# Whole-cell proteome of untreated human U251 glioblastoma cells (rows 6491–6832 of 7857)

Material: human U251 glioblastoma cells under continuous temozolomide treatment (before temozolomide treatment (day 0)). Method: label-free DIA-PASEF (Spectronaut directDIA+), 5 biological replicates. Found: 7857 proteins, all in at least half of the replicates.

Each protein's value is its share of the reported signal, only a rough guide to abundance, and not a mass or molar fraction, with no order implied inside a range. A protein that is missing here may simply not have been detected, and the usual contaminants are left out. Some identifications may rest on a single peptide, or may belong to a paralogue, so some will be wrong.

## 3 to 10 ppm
* ABCA3, Phospholipid-transporting ATPase ABCA3
* ABHD17B, Alpha/beta hydrolase domain-containing protein 17B
* ACAD10, Acyl-CoA dehydrogenase family member 10
* ADAT1, tRNA-specific adenosine deaminase 1
* AFG1L, AFG1-like ATPase
* AGGF1, Angiogenic factor with G patch and FHA domains 1
* AKAP7, A-kinase anchor protein 7 isoform gamma
* ALDH3A1, Aldehyde dehydrogenase, dimeric NADP-preferring
* ALG2, Alpha-1,3/1,6-mannosyltransferase ALG2
* ALOX5, Polyunsaturated fatty acid 5-lipoxygenase
* AMDHD2, N-acetylglucosamine-6-phosphate deacetylase
* AMOTL2, Angiomotin-like protein 2
* ANAPC16, Anaphase-promoting complex subunit 16
* ANGEL2, Protein angel homolog 2
* ANKRD49, Ankyrin repeat domain-containing protein 49
* AP4B1, AP-4 complex subunit beta-1
* AP5B1, AP-5 complex subunit beta-1
* APC, Adenomatous polyposis coli protein
* APCDD1, Protein APCDD1
* AR, Androgen receptor
* ARHGEF11, Rho guanine nucleotide exchange factor 11
* ARID5B, AT-rich interactive domain-containing protein 5B
* ARL4A, ADP-ribosylation factor-like protein 4A
* ARL4C, ADP-ribosylation factor-like protein 4C
* ARLN, Sarcoplasmic/endoplasmic reticulum calcium ATPase regulator ARLN
* ARMC9, LisH domain-containing protein ARMC9
* ARNT, Aryl hydrocarbon receptor nuclear translocator
* ATAD2B, ATPase family AAA domain-containing protein 2B
* ATF2, Cyclic AMP-dependent transcription factor ATF-2
* ATXN1, Ataxin-1
* B3GALT6, Beta-1,3-galactosyltransferase 6
* B4GALT3, Beta-1,4-galactosyltransferase 3
* B4GALT4, Beta-1,4-galactosyltransferase 4
* BBS1, BBSome complex member BBS1
* BCL3, B-cell lymphoma 3 protein
* BCLAF3, BCLAF1 and THRAP3 family member 3
* BDH2, Dehydrogenase/reductase SDR family member 6
* BICC1, Protein bicaudal C homolog 1
* BORCS5, BLOC-1-related complex subunit 5
* BRIP1, Fanconi anemia group J protein
* BRWD3, Bromodomain and WD repeat-containing protein 3
* BTBD2, BTB/POZ domain-containing protein 2
* C1QL1, C1q-related factor
* CASP4, Caspase-4
* CCDC85C, Coiled-coil domain-containing protein 85C
* CCDC90B, Coiled-coil domain-containing protein 90B, mitochondrial
* CCNQ, Cyclin-Q
* CDAN1, Codanin-1
* CDC6, Cell division control protein 6 homolog
* CDR2, Cerebellar degeneration-related protein 2
* CENPQ, Centromere protein Q
* CEP250, Centrosome-associated protein CEP250
* CEP76, Centrosomal protein of 76 kDa
* CGNL1, Cingulin-like protein 1
* CIZ1, Cip1-interacting zinc finger protein
* CKS1B, Cyclin-dependent kinases regulatory subunit 1
* CMIP, C-Maf-inducing protein
* CNOT6, CCR4-NOT transcription complex subunit 6
* COX19, Cytochrome c oxidase assembly protein COX19
* CRABP2, Cellular retinoic acid-binding protein 2
* CRADD, Death domain-containing protein CRADD
* CSRP3, Cysteine and glycine-rich protein 3
* CUL9, Cullin-9
* CYB561, Transmembrane ascorbate-dependent reductase CYB561
* CYTH3, Cytohesin-3
* DENND5B, DENN domain-containing protein 5B
* DGUOK, Deoxyguanosine kinase, mitochondrial
* DNA2, DNA replication ATP-dependent helicase/nuclease DNA2
* DNAJB14, DnaJ homolog subfamily B member 14
* DNLZ, DNL-type zinc finger protein
* DOLPP1, Dolichyldiphosphatase 1
* DSE, Dermatan-sulfate epimerase
* DTWD2, tRNA-uridine aminocarboxypropyltransferase 2
* DYNC2I2, Cytoplasmic dynein 2 intermediate chain 2
* EFCAB7, EF-hand calcium-binding domain-containing protein 7
* EIF4EBP2, Eukaryotic translation initiation factor 4E-binding protein 2
* ELMO1, Engulfment and cell motility protein 1
* ELOVL4, Very long chain fatty acid elongase 4
* EMC10, ER membrane protein complex subunit 10
* ENPP1, Ectonucleotide pyrophosphatase/phosphodiesterase family member 1
* ERICH1, Glutamate-rich protein 1
* ETV6, Transcription factor ETV6
* EVI5, Ecotropic viral integration site 5 protein homolog
* FADD, FAS-associated death domain protein
* FAM118B, Protein FAM118B
* FAM53C, Protein FAM53C
* FAM98C, Protein FAM98C
* FASTKD3, FAST kinase domain-containing protein 3, mitochondrial
* FBH1, F-box DNA helicase 1
* FBXO21, F-box only protein 21
* FBXO38, F-box only protein 38
* FBXW11, F-box/WD repeat-containing protein 11
* FCHSD2, F-BAR and double SH3 domains protein 2
* FHIP1B, FHF complex subunit HOOK-interacting protein 1B
* FLT4, Vascular endothelial growth factor receptor 3
* FOXM1, Forkhead box protein M1
* GARRE1, Granule associated Rac and RHOG effector protein 1
* GDPD1, Lysophospholipase D GDPD1
* GFRA1, GDNF family receptor alpha-1
* GID8, Glucose-induced degradation protein 8 homolog
* GLYCTK, Glycerate kinase
* GNB5, Guanine nucleotide-binding protein subunit beta-5
* GPRASP2, G-protein coupled receptor-associated sorting protein 2
* GRAMD4, GRAM domain-containing protein 4
* GTF2H1, General transcription factor IIH subunit 1
* GTF2H4, General transcription factor IIH subunit 4
* HECA, Headcase protein homolog
* HSP90AA5P, Putative heat shock protein HSP 90-alpha A5
* HSPA12A, Heat shock 70 kDa protein 12A
* HSPBAP1, HSPB1-associated protein 1
* ID1, DNA-binding protein inhibitor ID-1
* IFFO1, Non-homologous end joining factor IFFO1
* IFIT3, Interferon-induced protein with tetratricopeptide repeats 3
* ILVBL, 2-hydroxyacyl-CoA lyase 2
* ING3, Inhibitor of growth protein 3
* INTS12, Integrator complex subunit 12
* IRAK2, Interleukin-1 receptor-associated kinase-like 2
* IRF2, Interferon regulatory factor 2
* IRF2BP1, Interferon regulatory factor 2-binding protein 1
* IRF9, Interferon regulatory factor 9
* JAK1, Tyrosine-protein kinase JAK1
* JOSD2, Josephin-2
* JUNB, Transcription factor JunB
* KATNAL1, Katanin p60 ATPase-containing subunit A-like 1
* KCTD21, BTB/POZ domain-containing protein KCTD21
* KDM2B, Lysine-specific demethylase 2B
* KDM4A, Lysine-specific demethylase 4A
* KDM4B, Lysine-specific demethylase 4B
* KDM6B, Lysine-specific demethylase 6B
* KDSR, 3-ketodihydrosphingosine reductase
* KIAA1191, Putative monooxygenase p33MONOX
* KIFC3, Kinesin-like protein KIFC3
* KLHDC10, Kelch domain-containing protein 10
* KLHL18, Kelch-like protein 18
* KMO, Kynurenine 3-monooxygenase
* KPTN, KICSTOR complex protein kaptin
* KRIT1, Krev interaction trapped protein 1
* L3MBTL2, Lethal(3)malignant brain tumor-like protein 2
* LAGE3, EKC/KEOPS complex subunit LAGE3
* LDLRAD3, Low-density lipoprotein receptor class A domain-containing protein 3
* LMBR1, Limb region 1 protein homolog
* LOXL1, Lysyl oxidase homolog 1
* LPCAT2, Lysophosphatidylcholine acyltransferase 2
* LPCAT4, Lysophospholipid acyltransferase LPCAT4
* LRP1B, Low-density lipoprotein receptor-related protein 1B
* LRP8, Low-density lipoprotein receptor-related protein 8
* MAFG, Transcription factor MafG
* MAP3K11, Mitogen-activated protein kinase kinase kinase 11
* MAP4K2, Mitogen-activated protein kinase kinase kinase kinase 2
* MAPKAPK5, MAP kinase-activated protein kinase 5
* MAPT, Microtubule-associated protein tau
* MASTL, Serine/threonine-protein kinase greatwall
* MCM10, Protein MCM10 homolog
* MED13L, Mediator of RNA polymerase II transcription subunit 13-like
* MED26, Mediator of RNA polymerase II transcription subunit 26
* MEGF8, Multiple epidermal growth factor-like domains protein 8
* METTL17, Ribosome assembly protein METTL17, mitochondrial
* MFSD2A, Sodium-dependent lysophosphatidylcholine symporter 1
* MFSD4B, Sodium-dependent glucose transporter 1
* MFSD6, Major facilitator superfamily domain-containing protein 6
* MICA, MHC class I polypeptide-related sequence A
* MIS18BP1, Mis18-binding protein 1
* MLF2, Myeloid leukemia factor 2
* MMADHC, Cobalamin trafficking protein CblD
* MOCS1, Molybdenum cofactor biosynthesis protein 1
* MON1A, Vacuolar fusion protein MON1 homolog A
* MON1B, Vacuolar fusion protein MON1 homolog B
* MOSPD2, Motile sperm domain-containing protein 2
* MRTFB, Myocardin-related transcription factor B
* MST1R, Macrophage-stimulating protein receptor
* MT-ND4, NADH-ubiquinone oxidoreductase chain 4
* MTHFR, Methylenetetrahydrofolate reductase (NADPH)
* MYO5C, Unconventional myosin-Vc
* MYSM1, Deubiquitinase MYSM1
* NAA80, N-alpha-acetyltransferase 80
* NAGPA, N-acetylglucosamine-1-phosphodiester alpha-N-acetylglucosaminidase
* NANP, N-acylneuraminate-9-phosphatase
* NDRG2, Protein NDRG2
* NDRG3, Protein NDRG3
* NDST1, Bifunctional heparan sulfate N-deacetylase/N-sulfotransferase 1
* NDUFAF6, NADH dehydrogenase (ubiquinone) complex I, assembly factor 6
* NECTIN3, Nectin-3
* NEK1, Serine/threonine-protein kinase Nek1
* NEURL4, Neuralized-like protein 4
* NFATC3, Nuclear factor of activated T-cells, cytoplasmic 3
* NIPSNAP3A, Protein NipSnap homolog 3A
* NPHP3, Nephrocystin-3
* NR2C1, Nuclear receptor subfamily 2 group C member 1
* NUDT12, NAD-capped RNA hydrolase NUDT12
* NUDT4B/NUDT4, Diphosphoinositol polyphosphate phosphohydrolase NUDT4B
* OBSCN, Obscurin
* OIP5, Protein Mis18-beta
* OSGEPL1, tRNA N6-adenosine threonylcarbamoyltransferase, mitochondrial
* PBX1, Pre-B-cell leukemia transcription factor 1
* PCDH19, Protocadherin-19
* PCYOX1L, Prenylcysteine oxidase 1-like
* PDE8A, High affinity cAMP-specific and IBMX-insensitive 3',5'-cyclic phosphodiesterase 8A
* PDSS1, All trans-polyprenyl-diphosphate synthase PDSS1
* PECR, Peroxisomal trans-2-enoyl-CoA reductase
* PEDS1, Plasmanylethanolamine desaturase 1
* PEF1, Peflin
* PEX13, Peroxisomal membrane protein PEX13
* PEX2, Peroxisome biogenesis factor 2
* PEX26, Peroxisome assembly protein 26
* PHF12, PHD finger protein 12
* PHLPP2, PH domain leucine-rich repeat-containing protein phosphatase 2
* PHYKPL, 5-phosphohydroxy-L-lysine phospho-lyase
* PIAS2, E3 SUMO-protein ligase PIAS2
* PIAS3, E3 SUMO-protein ligase PIAS3
* PIGC, Phosphatidylinositol N-acetylglucosaminyltransferase subunit C
* PIGH, Phosphatidylinositol N-acetylglucosaminyltransferase subunit H
* PIK3CB, Phosphatidylinositol 4,5-bisphosphate 3-kinase catalytic subunit beta isoform
* PIMREG, Protein PIMREG
* PIP5K1C, Phosphatidylinositol 4-phosphate 5-kinase type-1 gamma
* PKN1, Serine/threonine-protein kinase N1
* PLEKHH2, Pleckstrin homology domain-containing family H member 2
* PLEKHS1, Pleckstrin homology domain-containing family S member 1
* PPP2R3A, Serine/threonine-protein phosphatase 2A regulatory subunit B'' subunit alpha
* PRDM15, PR domain zinc finger protein 15
* PRKAA2, 5'-AMP-activated protein kinase catalytic subunit alpha-2
* PRPF40B, Pre-mRNA-processing factor 40 homolog B
* PTMA, Prothymosin alpha
* PTRH1, Peptidyl-tRNA hydrolase
* PTTG1, Securin
* PUS7L, Pseudouridylate synthase PUS7L
* PUSL1, tRNA pseudouridine synthase-like 1
* RAD54B, DNA repair and recombination protein RAD54B
* RAP2A, Ras-related protein Rap-2a
* RARA/RARG, Retinoic acid receptor alpha
* RASA2, Ras GTPase-activating protein 2
* RASSF7, Ras association domain-containing protein 7
* RBKS, Ribokinase
* RBL1, Retinoblastoma-like protein 1
* RBPMS, RNA-binding protein with multiple splicing
* REEP2, Receptor expression-enhancing protein 2
* RETREG2, Reticulophagy regulator 2
* RLIG1, RNA ligase 1
* RNF145, RING finger protein 145
* RNF5, E3 ubiquitin-protein ligase RNF5
* RWDD1, RWD domain-containing protein 1
* RXRA/RXRG, Retinoic acid receptor RXR-alpha
* SCAI, Protein SCAI
* SDC2, Syndecan-2
* SDK1, Protein sidekick-1
* SDSL, Serine dehydratase-like
* SEMA3A, Semaphorin-3A
* SEPTIN5, Septin-5
* SETD9, SET domain-containing protein 9
* SFN, 14-3-3 protein sigma
* SGO1, Shugoshin 1
* SGSH, N-sulphoglucosamine sulphohydrolase
* SH3D19, SH3 domain-containing protein 19
* SHROOM3, Protein Shroom3
* SIRT1, NAD-dependent protein deacetylase sirtuin-1
* SIX5, Homeobox protein SIX5
* SLC12A9, Solute carrier family 12 member 9
* SLC20A2, Sodium-dependent phosphate transporter 2
* SLC25A29, Mitochondrial basic amino acids transporter
* SLC26A2, Sulfate transporter
* SLC2A12, Solute carrier family 2, facilitated glucose transporter member 12
* SLC39A14, Metal cation symporter ZIP14
* SLC52A2, Solute carrier family 52, riboflavin transporter, member 2
* SMG5, Nonsense-mediated mRNA decay factor SMG5
* SMIM12, Small integral membrane protein 12
* SMIM29, Small integral membrane protein 29
* SMUG1, Single-strand selective monofunctional uracil DNA glycosylase
* SNRK, SNF-related serine/threonine-protein kinase
* SNX11, Sorting nexin-11
* SNX13, Sorting nexin-13
* SOAT1, Sterol O-acyltransferase 1
* SOX13, Transcription factor SOX-13
* SPHKAP, A-kinase anchor protein SPHKAP
* SPRY4, Protein sprouty homolog 4
* SS18L2, SS18-like protein 2
* SSBP4, Single-stranded DNA-binding protein 4
* ST7, Suppressor of tumorigenicity 7 protein
* STARD10, START domain-containing protein 10
* STIL, SCL-interrupting locus protein
* SUCO, SUN domain-containing ossification factor
* SYTL4, Synaptotagmin-like protein 4
* TANC2, Protein TANC2
* TAPBPL, Tapasin-related protein
* TCEAL1, Transcription elongation factor A protein-like 1
* TCF12, Transcription factor 12
* TERF1, Telomeric repeat-binding factor 1
* TFAP2C, Transcription factor AP-2 gamma
* TGIF1/TGIF2, Homeobox protein TGIF1
* THBS1, Thrombospondin-1
* TMEM120A, Transmembrane protein 120A
* TMEM202, Transmembrane protein 202
* TMEM208, Transmembrane protein 208
* TNRC6A, Trinucleotide repeat-containing gene 6A protein
* TPCN1, Two pore channel protein 1
* TPGS1, Tubulin polyglutamylase complex subunit 1
* TRAF3IP1, TRAF3-interacting protein 1
* TREX1, Three-prime repair exonuclease 1
* TRIM44, Tripartite motif-containing protein 44
* TRMT44, Probable tRNA (uracil-O(2)-)-methyltransferase
* TTC12, Tetratricopeptide repeat protein 12
* TTC3, E3 ubiquitin-protein ligase TTC3
* TUBGCP5, Gamma-tubulin complex component 5
* UBA52, Ubiquitin-ribosomal protein eL40 fusion protein
* UBE2D3, Ubiquitin-conjugating enzyme E2 D3
* UBR3, E3 ubiquitin-protein ligase UBR3
* UBTD2, Ubiquitin domain-containing protein 2
* ULK3, Serine/threonine-protein kinase ULK3
* UNC13A, Protein unc-13 homolog A
* UNC13B, Protein unc-13 homolog B
* UNC5C, Netrin receptor UNC5C
* UQCC1, Ubiquinol-cytochrome c reductase complex assembly factor 1
* USF1, Upstream stimulatory factor 1
* USP1, Ubiquitin carboxyl-terminal hydrolase 1
* USP25, Ubiquitin carboxyl-terminal hydrolase 25
* USP54, Ubiquitin carboxyl-terminal hydrolase 54
* VANGL1, Vang-like protein 1
* VEGFA, Vascular endothelial growth factor A, long form
* VPS26C, Vacuolar protein sorting-associated protein 26C
* VPS35L, VPS35 endosomal protein-sorting factor-like
* VRK3, Serine/threonine-protein kinase VRK3
* WDR13, WD repeat-containing protein 13
* WDR20, WD repeat-containing protein 20
* WDR25, WD repeat-containing protein 25
* WEE1, Wee1-like protein kinase
* YAF2, YY1-associated factor 2
* YDJC, Carbohydrate deacetylase
* ZBED4, Zinc finger BED domain-containing protein 4
* ZBTB10, Zinc finger and BTB domain-containing protein 10
* ZBTB33, Transcriptional regulator Kaiso
* ZBTB7A, Zinc finger and BTB domain-containing protein 7A
* ZCCHC4, rRNA N(6)-adenosine-methyltransferase ZCCHC4
* ZFAND2B, AN1-type zinc finger protein 2B
* ZKSCAN4, Zinc finger protein with KRAB and SCAN domains 4
* ZNF106, Zinc finger protein 106
* ZNF277, Zinc finger protein 277
* ZNF280D, Zinc finger protein 280D
* ZNF451, E3 SUMO-protein ligase ZNF451
* ZNF460, Zinc finger protein 460
* ZNF639, Zinc finger protein 639
* ZNF652, Zinc finger protein 652
* ZNF777, Zinc finger protein 777
* ZSWIM8, Zinc finger SWIM domain-containing protein 8
* ZZZ3, ZZ-type zinc finger-containing protein 3